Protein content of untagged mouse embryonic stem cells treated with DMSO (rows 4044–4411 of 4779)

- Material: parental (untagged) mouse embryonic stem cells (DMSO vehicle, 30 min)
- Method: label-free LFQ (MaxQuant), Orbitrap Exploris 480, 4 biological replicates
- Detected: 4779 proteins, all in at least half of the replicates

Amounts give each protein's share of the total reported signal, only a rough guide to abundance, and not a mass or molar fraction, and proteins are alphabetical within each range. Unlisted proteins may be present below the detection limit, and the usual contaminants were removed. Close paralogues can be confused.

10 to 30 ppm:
- Abcc1, Multidrug resistance-associated protein 1 [O35379]
- Abitram, Protein Abitram [Q80ZQ9]
- Acad8, Isobutyryl-CoA dehydrogenase, mitochondrial [Q9D7B6]
- Acbd6, Acyl-CoA-binding domain-containing protein 6 [Q9D061]
- Adam17, Disintegrin and metalloproteinase domain-containing protein 17 [Q9Z0F8]
- Adam19, Disintegrin and metalloproteinase domain-containing protein 19 [O35674]
- Adat1, tRNA-specific adenosine deaminase 1 [Q9JHI2]
- Adgre5, Adhesion G protein-coupled receptor E5 [Q9Z0M6]
- Aftph, Aftiphilin [Q80WT5]
- Agfg2, Arf-GAP domain and FG repeat-containing protein 2 [Q80WC7]
- Ago1/Ago3, Protein argonaute-1 [Q8CJG1]
- Agpat2, 1-acyl-sn-glycerol-3-phosphate acyltransferase beta [Q8K3K7]
- Aifm2, Ferroptosis suppressor protein 1 [Q8BUE4]
- Aldh1b1, Aldehyde dehydrogenase X, mitochondrial [Q9CZS1]
- Alg11, GDP-Man:Man(3)GlcNAc(2)-PP-Dol alpha-1,2-mannosyltransferase [Q3TZM9]
- Alkbh7, Alpha-ketoglutarate-dependent dioxygenase alkB homolog 7, mitochondrial [Q9D6Z0]
- Apaf1, Apoptotic protease-activating factor 1 [O88879]
- Apobec2, C->U-editing enzyme APOBEC-2 [Q9WV35]
- Arfgef1, Brefeldin A-inhibited guanine nucleotide-exchange protein 1 [G3X9K3]
- Arfrp1, ADP-ribosylation factor-related protein 1 [Q8BXL7]
- Arid4a, AT-rich interactive domain-containing protein 4A [F8VPQ2]
- Arrb2, Beta-arrestin-2 [Q91YI4]
- Ascc2, Activating signal cointegrator 1 complex subunit 2 [Q91WR3]
- Atad5, ATPase family AAA domain-containing protein 5 [Q4QY64]
- Atg13, Autophagy-related protein 13 [Q91YI1]
- Atp2a3, Sarcoplasmic/endoplasmic reticulum calcium ATPase 3 [Q64518]
- Atp2c1, Calcium-transporting ATPase type 2C member 1 [Q80XR2]
- Atp6ap1, V-type proton ATPase subunit S1 [Q9R1Q9]
- Atp7a, Copper-transporting ATPase 1 [Q64430]
- Aurkc, Aurora kinase C [O88445]
- Bag5, BAG family molecular chaperone regulator 5 [Q8CI32]
- Baiap2, BAR/IMD domain-containing adapter protein 2 [Q8BKX1]
- Baz2b, Bromodomain adjacent to zinc finger domain protein 2B [A2AUY4]
- Bcl10, B-cell lymphoma/leukemia 10 [Q9Z0H7]
- Becn1, Beclin-1 [O88597]
- Birc5, Baculoviral IAP repeat-containing protein 5 [O70201]
- Blvra, Biliverdin reductase A [Q9CY64]
- Bola3, BolA-like protein 3 [Q8CEI1]
- Brat1, Integrator complex assembly factor BRAT1 [Q8C3R1]
- Brms1l, Breast cancer metastasis-suppressor 1-like protein [Q3U1T3]
- Cactin, Splicing factor Cactin [Q9CS00]
- Camlg, Guided entry of tail-anchored proteins factor CAMLG [P49070]
- Camsap1, Calmodulin-regulated spectrin-associated protein 1 [A2AHC3]
- Castor1/Castor2, Cytosolic arginine sensor for mTORC1 subunit 1 [Q9CWQ8]
- Cbx2, Chromobox protein homolog 2 [P30658]
- Ccdc160, Coiled-coil domain-containing protein 160 [Q3UYG1]
- Ccdc61, Centrosomal protein CCDC61 [Q3UJV1]
- Ccdc77, Coiled-coil domain-containing protein 77 [Q9CZH8]
- Cdc26, Anaphase-promoting complex subunit CDC26 [Q99JP4]
- Cdk2ap1/Cdk2ap2, Cyclin-dependent kinase 2-associated protein 1 [O35207]
- Cdkn2aipnl, CDKN2AIP N-terminal-like protein [Q9D211]
- Cdyl, Chromodomain Y-like protein [Q9WTK2]
- Cecr2, Chromatin remodeling regulator CECR2 [E9Q2Z1]
- Cenpo, Centromere protein O [Q8K015]
- Cept1, Choline/ethanolaminephosphotransferase 1 [Q8BGS7]
- Chka, Choline kinase alpha [O54804]
- Chm, Rab proteins geranylgeranyltransferase component A 1 [Q9QXG2]
- Clcc1, Chloride channel CLIC-like protein 1 [Q99LI2]
- Clcn2, Chloride channel protein 2 [Q9R0A1]
- Clgn, Calmegin [P52194]
- Clk1/Clk4, Dual specificity protein kinase CLK1 [P22518]
- Clk3, Dual specificity protein kinase CLK3 [O35492]
- Cnnm2, Metal transporter CNNM2 [Q3TWN3]
- Cnot4, CCR4-NOT transcription complex subunit 4 [Q8BT14]
- Coa6, Cytochrome c oxidase assembly factor 6 homolog [Q8BGD8]
- Cog8, Conserved oligomeric Golgi complex subunit 8 [Q9JJA2]
- Commd10, COMM domain-containing protein 10 [Q8JZY2]
- Coprs, Coordinator of PRMT5 and differentiation stimulator [Q9CQ13]
- Csad, Cysteine sulfinic acid decarboxylase [Q9DBE0]
- Cst3, Cystatin-C [P21460]
- Cul7, Cullin-7 [Q8VE73]
- Cybc1, Cytochrome b-245 chaperone 1 [Q3TYS2]
- Dapk3, Death-associated protein kinase 3 [O54784]
- Dcp2, m7GpppN-mRNA hydrolase [Q9CYC6]
- Dcun1d3, DCN1-like protein 3 [Q8K0V2]
- Ddx11, ATP-dependent DNA helicase DDX11 [Q6AXC6]
- Ddx28, Probable ATP-dependent RNA helicase DDX28 [Q9CWT6]
- Ddx55, ATP-dependent RNA helicase DDX55 [Q6ZPL9]
- Dgat1, Diacylglycerol O-acyltransferase 1 [Q9Z2A7]
- Dhdh, Trans-1,2-dihydrobenzene-1,2-diol dehydrogenase [Q9DBB8]
- Dmxl1, DmX-like protein 1 [Q6PNC0]
- Dnajc15, DnaJ homolog subfamily C member 15 [Q78YY6]
- Dnmt3b, DNA (cytosine-5)-methyltransferase 3B [O88509]
- Dnph1, 5-hydroxymethyl-dUMP N-hydrolase [Q80VJ3]
- Dock11, Dedicator of cytokinesis protein 11 [A2AF47]
- Dph6, Diphthine--ammonia ligase [Q9CQ28]
- Dpysl3, Dihydropyrimidinase-related protein 3 [Q62188]
- Dtd1, D-aminoacyl-tRNA deacylase 1 [Q9DD18]
- Dtl, Denticleless protein homolog [Q3TLR7]
- Dtnb, Dystrobrevin beta [O70585]
- Dus1l, tRNA-dihydrouridine(16/17) synthase [NAD(P)(+)]-like [Q8C2P3]
- Eaf1, ELL-associated factor 1 [Q9D4C5]
- Ecsit, Evolutionarily conserved signaling intermediate in Toll pathway, mitochondrial [Q9QZH6]
- Edem3, ER degradation-enhancing alpha-mannosidase-like protein 3 [Q2HXL6]
- Ehbp1, EH domain-binding protein 1 [Q69ZW3]
- Eif4g3, Eukaryotic translation initiation factor 4 gamma 3 [Q80XI3]
- Elf2, ETS-related transcription factor Elf-2 [Q9JHC9]
- Elp5, Elongator complex protein 5 [Q99L85]
- Eng, Endoglin [Q63961]
- Engase, Cytosolic endo-beta-N-acetylglucosaminidase [Q8BX80]
- Epm2aip1, EPM2A-interacting protein 1 [Q8VEH5]
- Eps8l2, Epidermal growth factor receptor kinase substrate 8-like protein 2 [Q99K30]
- Ercc3, General transcription and DNA repair factor IIH helicase/translocase subunit XPB [P49135]
- Erlin1, Erlin-1 [Q91X78]
- Espl1, Separin [P60330]
- Ethe1, Persulfide dioxygenase ETHE1, mitochondrial [Q9DCM0]
- Etnk1, Ethanolamine kinase 1 [Q9D4V0]
- Etv6, Transcription factor ETV6 [P97360]
- Exoc5, Exocyst complex component 5 [Q3TPX4]
- Fam193a, Protein FAM193A [Q8CGI1]
- Fbp2, Fructose-1,6-bisphosphatase isozyme 2 [P70695]
- Fbxo28, F-box only protein 28 [Q8BIG4]
- Fbxo38, F-box only protein 38 [Q8BMI0]
- Fcho2, F-BAR domain only protein 2 [Q3UQN2]
- Fcsk, L-fucose kinase [Q7TMC8]
- Fdx1, Adrenodoxin, mitochondrial [P46656]
- Fem1b, Protein fem-1 homolog B [Q9Z2G0]
- Fhip1b, FHF complex subunit HOOK-interacting protein 1B [Q3U2I3]
- Fkbp11, Peptidyl-prolyl cis-trans isomerase FKBP11 [Q9D1M7]
- Fkbp2, Peptidyl-prolyl cis-trans isomerase FKBP2 [P45878]
- Fkbp6, Inactive peptidyl-prolyl cis-trans isomerase FKBP6 [Q91XW8]
- Flcn, Folliculin [Q8QZS3]
- Fndc3a, Fibronectin type-III domain-containing protein 3A [Q8BX90]
- Foxk2, Forkhead box protein K2 [Q3UCQ1]
- Fyttd1, UAP56-interacting factor [Q91Z49]
- Gabarap, Gamma-aminobutyric acid receptor-associated protein [Q9DCD6]
- Gadd45gip1, Large ribosomal subunit protein mL64 [Q9CR59]
- Galk2, N-acetylgalactosamine kinase [Q68FH4]
- Galnt1, Polypeptide N-acetylgalactosaminyltransferase 1 [O08912]
- Gatb, Glutamyl-tRNA(Gln) amidotransferase subunit B, mitochondrial [Q99JT1]
- Gcc1, GRIP and coiled-coil domain-containing protein 1 [Q9D4H2]
- Ggnbp2, Gametogenetin-binding protein 2 [Q5SV77]
- Git2, ARF GTPase-activating protein GIT2 [Q9JLQ2]
- Gkap1, G kinase-anchoring protein 1 [Q9JMB0]
- Glmn, Glomulin [Q8BZM1]
- Gmeb1, Glucocorticoid modulatory element-binding protein 1 [Q9JL60]
- Gns, N-acetylglucosamine-6-sulfatase [Q8BFR4]
- Golm2, Protein GOLM2 [Q6P2L7]
- Gpbp1, Vasculin [Q6NXH3]
- Gpbp1l1, Vasculin-like protein 1 [Q6NZP2]
- Gpn3, GPN-loop GTPase 3 [Q9D3W4]
- Gprasp1, G-protein coupled receptor-associated sorting protein 1 [Q5U4C1]
- Gps2, G protein pathway suppressor 2 [Q921N8]
- Gspt2, Eukaryotic peptide chain release factor GTP-binding subunit ERF3B [Q149F3]
- Gtf2h1, General transcription factor IIH subunit 1 [Q9DBA9]
- Gtf2h4, General transcription factor IIH subunit 4 [O70422]
- Gusb, Beta-glucuronidase [P12265]
- Gzf1, GDNF-inducible zinc finger protein 1 [Q4VBD9]
- Heatr5b, HEAT repeat-containing protein 5B [Q8C547]
- Hmgcr, 3-hydroxy-3-methylglutaryl-coenzyme A reductase [Q01237]
- Hsf1, Heat shock factor protein 1 [P38532]
- Htt, Huntingtin [P42859]
- Hykk, Hydroxylysine kinase [Q5U5V2]
- Ikbip, Inhibitor of nuclear factor kappa-B kinase-interacting protein [Q9DBZ1]
- Itgav, Integrin alpha-V [P43406]
- Kank4, KN motif and ankyrin repeat domain-containing protein 4 [Q6P9J5]
- Kansl3, KAT8 regulatory NSL complex subunit 3 [A2RSY1]
- Katna1, Katanin p60 ATPase-containing subunit A1 [Q9WV86]
- Kctd5, BTB/POZ domain-containing protein KCTD5 [Q8VC57]
- Keap1, Kelch-like ECH-associated protein 1 [Q9Z2X8]
- Kif18a, Kinesin-like protein KIF18A [Q91WD7]
- Kif3a, Kinesin-like protein KIF3A [P28741]
- Kin, DNA/RNA-binding protein KIN17 [Q8K339]
- Klhl22, Kelch-like protein 22 [Q99JN2]
- Kmt5c, Histone-lysine N-methyltransferase KMT5C [Q6Q783]
- L2hgdh, L-2-hydroxyglutarate dehydrogenase, mitochondrial [Q91YP0]
- Lancl2, LanC-like protein 2 [Q9JJK2]
- Lonp2, Lon protease homolog 2, peroxisomal [Q9DBN5]
- Lrch1, Leucine-rich repeat and calponin homology domain-containing protein 1 [P62046]
- Lrch2, Leucine-rich repeat and calponin homology domain-containing protein 2 [Q3UMG5]
- Lrrc15, Leucine-rich repeat-containing protein 15 [Q80X72]
- Magi1, Membrane-associated guanylate kinase, WW and PDZ domain-containing protein 1 [Q6RHR9]
- Man2c1, Alpha-mannosidase 2C1 [Q91W89]
- Map4k1, Mitogen-activated protein kinase kinase kinase kinase 1 [P70218]
- Map4k3, Mitogen-activated protein kinase kinase kinase kinase 3 [Q99JP0]
- Map4k5, Mitogen-activated protein kinase kinase kinase kinase 5 [Q8BPM2]
- Map7d1, MAP7 domain-containing protein 1 [A2AJI0]
- Mapda, N6-Methyl-AMP deaminase [Q80SY6]
- Mcu, Calcium uniporter protein, mitochondrial [Q3UMR5]
- Med12, Mediator of RNA polymerase II transcription subunit 12 [A2AGH6]
- Med26, Mediator of RNA polymerase II transcription subunit 26 [Q7TN02]
- Mettl14, N(6)-adenosine-methyltransferase non-catalytic subunit METTL14 [Q3UIK4]
- Mipep, Mitochondrial intermediate peptidase [A6H611]
- Mkln1, Muskelin [O89050]
- Mms22l, Protein MMS22-like [B1AUR6]
- Mmtag2, Multiple myeloma tumor-associated protein 2 homolog [Q99LX5]
- Mob2, MOB kinase activator 2 [Q8VI63]
- Morc1, MORC family CW-type zinc finger protein 1 [Q9WVL5]
- Mospd2, Motile sperm domain-containing protein 2 [Q9CWP6]
- Mras, Ras-related protein M-Ras [O08989]
- Mrpl18, Large ribosomal subunit protein uL18m [Q9CQL5]
- Mrpl32, Large ribosomal subunit protein bL32m [Q9DCI9]
- Mrpl53, Large ribosomal subunit protein mL53 [Q9D1H8]
- Mrpl58, Large ribosomal subunit protein mL62 [Q8R035]
- Mrrf, Ribosome-recycling factor, mitochondrial [Q9D6S7]
- Mtrr, Methionine synthase reductase [Q8C1A3]
- Myorg, Myogenesis-regulating glycosidase [Q69ZQ1]
- N4bp2l2, NEDD4-binding protein 2-like 2 [Q8JZS6]
- Naga, Alpha-N-acetylgalactosaminidase [Q9QWR8]
- Nagk, N-acetyl-D-glucosamine kinase [Q9QZ08]
- Ndufaf2, NADH dehydrogenase [ubiquinone] 1 alpha subcomplex assembly factor 2 [Q59J78]
- Neurl4, Neuralized-like protein 4 [Q5NCX5]
- Nf2, Merlin [P46662]
- Nfrkb, Nuclear factor related to kappa-B-binding protein [Q6PIJ4]
- Nherf2, Na(+)/H(+) exchange regulatory cofactor NHE-RF2 [Q9JHL1]
- Nit1, Deaminated glutathione amidase [Q8VDK1]
- Nkap/Nkapl, NF-kappa-B-activating protein [Q9D0F4]
- Nme3, Nucleoside diphosphate kinase 3 [Q9WV85]
- Npat, Protein NPAT [Q8BMA5]
- Nr5a2, Nuclear receptor subfamily 5 group A member 2 [P45448]
- Nsmce1, Non-structural maintenance of chromosomes element 1 homolog [Q9D720]
- Nsun4, 5-cytosine rRNA methyltransferase NSUN4 [Q9CZ57]
- Nt5dc3, 5'-nucleotidase domain-containing protein 3 [Q3UHB1]
- Nudt1, Oxidized purine nucleoside triphosphate hydrolase [P53368]
- Nxn, Nucleoredoxin [P97346]
- Ocrl, Inositol polyphosphate 5-phosphatase OCRL [Q6NVF0]
- Ogfod1, Prolyl 3-hydroxylase OGFOD1 [Q3U0K8]
- Oplah, 5-oxoprolinase [Q8K010]
- Os9, Protein OS-9 [Q8K2C7]
- Otulin, Ubiquitin thioesterase otulin [Q3UCV8]
- Pard3, Partitioning defective 3 homolog [Q99NH2]
- Parl, Presenilin-associated rhomboid-like protein, mitochondrial [Q5XJY4]
- Pclaf, PCNA-associated factor [Q9CQX4]
- Pcyt1b, Choline-phosphate cytidylyltransferase B [Q811Q9]
- Pdpk1, 3-phosphoinositide-dependent protein kinase 1 [Q9Z2A0]
- Pdxp, Chronophin [P60487]
- Pex1, Peroxisomal ATPase PEX1 [Q5BL07]
- Phf10, PHD finger protein 10 [Q9D8M7]
- Phf20, PHD finger protein 20 [Q8BLG0]
- Pi4k2a, Phosphatidylinositol 4-kinase type 2-alpha [Q2TBE6]
- Pigk, GPI-anchor transamidase [Q9CXY9]
- Pik3r1, Phosphatidylinositol 3-kinase regulatory subunit alpha [P26450]
- Pla2g6, 85/88 kDa calcium-independent phospholipase A2 [P97819]
- Plcg2, 1-phosphatidylinositol 4,5-bisphosphate phosphodiesterase gamma-2 [Q8CIH5]
- Plekhg5, Pleckstrin homology domain-containing family G member 5 [Q66T02]
- Ppfibp1, Liprin-beta-1 [Q8C8U0]
- Ppic, Peptidyl-prolyl cis-trans isomerase C [P30412]
- Prkacb, cAMP-dependent protein kinase catalytic subunit beta [P68181]
- Prkcd, Protein kinase C delta type [P28867]
- Prmt6, Protein arginine N-methyltransferase 6 [Q6NZB1]
- Prxl2b, Prostamide/prostaglandin F synthase [Q9DB60]
- Ptcd1, Pentatricopeptide repeat-containing protein 1, mitochondrial [Q8C2E4]
- Ptcd2, Pentatricopeptide repeat-containing protein 2, mitochondrial [Q8R3K3]
- Ptprf, Receptor-type tyrosine-protein phosphatase F [A2A8L5]
- Ptprk, Receptor-type tyrosine-protein phosphatase kappa [P35822]
- Ptrhd1, Putative peptidyl-tRNA hydrolase PTRHD1 [D3Z4S3]
- Q9CYI0, Protein Njmu-R1
- Rab23, Ras-related protein Rab-23 [P35288]
- Rab34, Ras-related protein Rab-34 [Q64008]
- Rad18, E3 ubiquitin-protein ligase RAD18 [Q9QXK2]
- Rad51ap1, RAD51-associated protein 1 [Q8C551]
- Ralbp1, RalA-binding protein 1 [Q62172]
- Rap1gds1, Rap1 GTPase-GDP dissociation stimulator 1 [E9Q912]
- Rbm47, RNA-binding protein 47 [Q91WT8]
- Rela, Transcription factor p65 [Q04207]
- Rhpn2, Rhophilin-2 [Q8BWR8]
- Ric8b, Chaperone Ric-8B [Q80XE1]
- Rictor, Rapamycin-insensitive companion of mTOR [Q6QI06]
- Rnf214, RING finger protein 214 [Q8BFU3]
- Rreb1, Ras-responsive element-binding protein 1 [Q3UH06]
- Rrn3, RNA polymerase I-specific transcription initiation factor RRN3 [B2RS91]
- Rsbn1, Lysine-specific demethylase 9 [Q80T69]
- Rufy3, Protein RUFY3 [Q9D394]
- Rxrb, Retinoic acid receptor RXR-beta [P28704]
- Sbf1, Myotubularin-related protein 5 [Q6ZPE2]
- Selenot, Thioredoxin reductase-like selenoprotein T [P62342]
- Sgo1, Shugoshin 1 [Q9CXH7]
- Sh3d19, SH3 domain-containing protein 19 [Q91X43]
- Shcbp1, SHC SH2 domain-binding protein 1 [Q9Z179]
- Shoc2, Leucine-rich repeat protein SHOC-2 [O88520]
- Shq1, Protein SHQ1 homolog [Q7TMX5]
- Sipa1l1, Signal-induced proliferation-associated 1-like protein 1 [Q8C0T5]
- Sirt6, NAD-dependent protein deacylase sirtuin-6 [P59941]
- Slc25a10, Mitochondrial dicarboxylate carrier [Q9QZD8]
- Slc25a15, Mitochondrial ornithine transporter 1 [Q9WVD5]
- Slc25a17, Peroxisomal membrane protein PMP34 [O70579]
- Slc27a4, Long-chain fatty acid transport protein 4 [Q91VE0]
- Slfn8, Schlafen family member 8 [B1ARD8]
- Smarcal1, SWI/SNF-related matrix-associated actin-dependent regulator of chromatin subfamily A-like protein 1 [Q8BJL0]
- Smarcc2, SWI/SNF complex subunit SMARCC2 [Q6PDG5]
- Smarcd3, SWI/SNF-related matrix-associated actin-dependent regulator of chromatin subfamily D member 3 [Q6P9Z1]
- Snx30, Sorting nexin-30 [Q8CE50]
- Snx9, Sorting nexin-9 [Q91VH2]
- Sp2, Transcription factor Sp2 [Q9D2H6]
- Spag9, C-Jun-amino-terminal kinase-interacting protein 4 [Q58A65]
- Spast, Spastin [Q9QYY8]
- Spats2l, SPATS2-like protein [Q91WJ7]
- Spdl1, Protein Spindly [Q923A2]
- Spen, Msx2-interacting protein [Q62504]
- Stam, Signal transducing adapter molecule 1 [P70297]
- Stard3nl, STARD3 N-terminal-like protein [Q9DCI3]
- Strip1, Striatin-interacting protein 1 [Q8C079]
- Stx7, Syntaxin-7 [O70439]
- Sufu, Suppressor of fused homolog [Q9Z0P7]
- Synj1, Synaptojanin-1 [Q8CHC4]
- Tacc1, Transforming acidic coiled-coil-containing protein 1 [Q6Y685]
- Tada3, Transcriptional adapter 3 [Q8R0L9]
- Tango6, Transport and Golgi organization protein 6 homolog [Q8C3S2]
- Taok2, Serine/threonine-protein kinase TAO2 [Q6ZQ29]
- Tax1bp1, Tax1-binding protein 1 homolog [Q3UKC1]
- Tbcel, Tubulin-specific chaperone cofactor E-like protein [Q8C5W3]
- Tent4b, Terminal nucleotidyltransferase 4B [Q68ED3]
- Terf2ip, Telomeric repeat-binding factor 2-interacting protein 1 [Q91VL8]
- Tes, Testin [P47226]
- Tfdp1, Transcription factor Dp-1 [Q08639]
- Tgoln1/Tgoln2, Trans-Golgi network integral membrane protein 1 [Q62313]
- Tgs1, Trimethylguanosine synthase [Q923W1]
- Tm7sf2, Delta(14)-sterol reductase TM7SF2 [Q71KT5]
- Tmem126a, Transmembrane protein 126A [Q9D8Y1]
- Tmem30a, Cell cycle control protein 50A [Q8VEK0]
- Tmem63b, Mechanosensitive cation channel TMEM63B [Q3TWI9]
- Tmf1, TATA element modulatory factor [B9EKI3]
- Tnrc6b, Trinucleotide repeat-containing gene 6B protein [Q8BKI2]
- Top3a, DNA topoisomerase 3-alpha [O70157]
- Tor1aip1, Torsin-1A-interacting protein 1 [Q921T2]
- Tp53, Cellular tumor antigen p53 [P02340]
- Trappc4, Trafficking protein particle complex subunit 4 [Q9ES56]
- Trip4, Activating signal cointegrator 1 [Q9QXN3]
- Trit1, tRNA dimethylallyltransferase [Q80UN9]
- Trmu, Mitochondrial tRNA-specific 2-thiouridylase 1 [Q9DAT5]
- Tti1, TELO2-interacting protein 1 homolog [Q91V83]
- Ubac2, Ubiquitin-associated domain-containing protein 2 [Q8R1K1]
- Ubr1, E3 ubiquitin-protein ligase UBR1 [O70481]
- Ubxn8, UBX domain-containing protein 8 [Q9QZ49]
- Usp16, Ubiquitin carboxyl-terminal hydrolase 16 [Q99LG0]
- Usp22, Ubiquitin carboxyl-terminal hydrolase 22 [Q5DU02]
- Usp3, Ubiquitin carboxyl-terminal hydrolase 3 [Q91W36]
- Usp34, Ubiquitin carboxyl-terminal hydrolase 34 [Q6ZQ93]
- Vars2, Valine--tRNA ligase, mitochondrial [Q3U2A8]
- Vps50, Syndetin [Q8CI71]
- Vrk2, Serine/threonine-protein kinase VRK2 [Q8BN21]
- Wac, WW domain-containing adapter protein with coiled-coil [Q924H7]
- Wdr37, WD repeat-containing protein 37 [Q8CBE3]
- Wdr59, GATOR2 complex protein WDR59 [Q8C0M0]
- Wdr73, Integrator complex assembly factor WDR73 [Q9CWR1]
- Wdr83, WD repeat domain-containing protein 83 [Q9DAJ4]
- Wfs1, Wolframin [P56695]
- Wipi2, WD repeat domain phosphoinositide-interacting protein 2 [Q80W47]
- Wwc2, Protein WWC2 [Q6NXJ0]
- Wwox, WW domain-containing oxidoreductase [Q91WL8]
- Xaf1, XIAP-associated factor 1 [Q5NBU8]
- Xpo6, Exportin-6 [Q924Z6]
- Yipf6, Protein YIPF6 [Q8BR70]
- Zc3hav1l, Zinc finger CCCH-type antiviral protein 1-like [Q8BFR1]
- Zfp120, Zinc finger protein 120 [Q8BZW4]
- Zmym3, Zinc finger MYM-type protein 3 [Q9JLM4]
- Znf148, Zinc finger protein 148 [Q61624]
- Znf263, Zinc finger protein 263 [Q8CF60]
- Znf346, Zinc finger protein 346 [Q9R0B7]
- Znf462, Zinc finger protein 462 [B1AWL2]
- Znf518b, Zinc finger protein 518B [B2RRE4]
- Znf532, Zinc finger protein 532 [Q6NXK2]
- Znf740, Zinc finger protein 740 [Q6NZQ6]
- Znhit3, Zinc finger HIT domain-containing protein 3 [Q9CQK1]
- Zrsr2, U2 small nuclear ribonucleoprotein auxiliary factor 35 kDa subunit-related protein 2 [Q62377]

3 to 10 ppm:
- Aar2, Protein AAR2 homolog [Q9D2V5]
- Ammecr1l, AMMECR1-like protein [Q8JZZ6]
- Ddb2, DNA damage-binding protein 2 [Q99J79]
- Flad1, FAD synthase [Q8R123]
- Foxred1, FAD-dependent oxidoreductase domain-containing protein 1 [Q3TQB2]
- Hmg20b, SWI/SNF-related matrix-associated actin-dependent regulator of chromatin subfamily E member 1-related [Q9Z104]
- Ppp4r3b, Serine/threonine-protein phosphatase 4 regulatory subunit 3B [Q922R5]
- Rabl6, Rab-like protein 6 [Q5U3K5]
- Tmem131, Transmembrane protein 131 [O70472]
- Trim6, Tripartite motif-containing protein 6 [Q8BGE7]
- Vps18, Vacuolar protein sorting-associated protein 18 homolog [Q8R307]
- Xpc, DNA repair protein complementing XP-C cells homolog [P51612]
- Znf687, Zinc finger protein 687 [Q9D2D7]